## Abr Active breakpoint cluster region-related protein in Rattus norvegicus [A0A0G2JTR4]

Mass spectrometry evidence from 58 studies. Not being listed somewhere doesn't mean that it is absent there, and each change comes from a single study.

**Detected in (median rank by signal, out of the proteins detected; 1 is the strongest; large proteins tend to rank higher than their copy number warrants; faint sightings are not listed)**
frontal cortex [#400 of 5800 (2 studies, 290 to 510)]
lateral septum [#400 of 3800 (1 study)]
NR8383 cells [#630 of 6000 (1 study)]
neurointermediate lobe of pituitary [#710 of 7400 (2 studies, 610 to 820)]
medial amygdala [#560 of 4500 (1 study)]
visual cortex [#420 of 1900 (1 study)]
hippocampus [#750 of 4400 (9 studies, middle half 500 to 990)]
medial prefrontal cortex [#780 of 4500 (1 study)]
neocortex [#670 of 3300 (1 study)]
cerebellar white matter [#830 of 4900 (1 study)]
cerebral cortex [#810 of 3900 (1 study)]
cortical neurons [#970 of 4700 (1 study)]
nucleus accumbens [#1400 of 5900 (2 studies, 710 to 2000)]
INS-1E cells [#1400 of 6300 (2 studies, 910 to 1900)]
cerebellum molecular layer [#1300 of 5100 (1 study)]
brain [#1100 of 3200 (9 studies, middle half 690 to 1600)]
INS-1 cells [#1500 of 5000 (1 study)]
INS-1 832/13 cells [#1300 of 3200 (1 study)]
PC12 cells [#1500 of 3900 (1 study)]
spinal cord [#1800 of 5500 (4 studies, 1000 to 3300)]
cultured neuronal cells [#2000 of 6300 (1 study)]
trigeminal ganglion [#1800 of 4800 (1 study)]
spinal dorsal horn [#1100 of 1700 (1 study)]
RCS cells [#1600 of 3400 (1 study)]
heart [#2400 of 6700 (1 study)]
heart ventricle [#1400 of 2100 (1 study)]
heart primordium [#2800 of 7200 (1 study)]
R28 cells [#2200 of 4200 (1 study)]
right atrium [#2600 of 5700 (1 study)]
cardiomyocytes [#2600 of 5500 (1 study)]
left atrium [#2700 of 5600 (1 study)]
Sertoli cells [#2400 of 4400 (1 study)]
heart left ventricle [#2400 of 3900 (1 study)]
oligodendrocyte precursor cells [#2300 of 3400 (1 study)]
bone marrow mesenchymal stromal cells [#3500 of 7300 (1 study)]
primitive heart tube [#3600 of 7100 (1 study)]
right ventricle [#3300 of 5300 (1 study)]
left ventricle [#3400 of 5400 (1 study)]

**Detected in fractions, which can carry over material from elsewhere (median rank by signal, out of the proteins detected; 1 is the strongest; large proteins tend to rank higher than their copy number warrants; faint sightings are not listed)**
frontal cortex, synaptosomes [#300 of 6700 (1 study)]
cultured neurons, membranes [#230 of 2300 (1 study)]
hippocampus, synaptoneurosomes [#590 of 3800 (1 study)]
INS-1E cells, cytoplasm [#830 of 6800 (1 study)]

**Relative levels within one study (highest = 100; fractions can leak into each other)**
right atrium 100, left atrium 90, right ventricle 48, left ventricle 42
brain 100, lung 12, spleen 11, kidney 5
fractions of INS-1E cells: cytoplasm 100, whole 25, nucleus 2, membranes 2

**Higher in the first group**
membrane-enriched fraction of rat L6 myoblast cell line differentiated into myotubes; 1 day of differentiation vs undifferentiated myoblasts: 1.3× (n=3)
membrane-enriched fraction of rat L6 myoblast cell line differentiated into myotubes; 3 days of differentiation vs undifferentiated myoblasts: 1.7× (n=3)
membrane-enriched fraction of rat L6 myoblast cell line differentiated into myotubes; 7-day myotubes vs undifferentiated myoblasts: 2.1× (n=3)

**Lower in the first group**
angiotumoroids of primary rat breast tumor cells co-cultured with adipose-derived microvascular fragments in low-attachment culture vs spheroids of primary rat breast tumor cells grown in low-attachment culture; angiotumoroid (tumor cells plus microvascular fragments) vs tumor cell spheroid: 2.8× (n=4)
lungs of neonatal rats; bronchopulmonary dysplasia model with vehicle vs sham: quantified only in Sham (n=6)

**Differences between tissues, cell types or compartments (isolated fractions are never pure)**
Rattus norvegicus INS-1E cells; cytoplasm vs total lysate: 2.7× higher (n=3)
Rattus norvegicus INS-1E cells; membrane fraction vs total lysate: 19× lower (n=3)
Rattus norvegicus INS-1E cells; nucleus vs total lysate: 11× lower (n=3)
heart tissue of rats; left atrium vs left ventricle: 2.1× higher (n=3)
Rattus norvegicus; liver vs brain: quantified only in brain (n=8, technical repeats)
heart tissue of rats; right atrium vs right ventricle: 1.9× higher (n=3)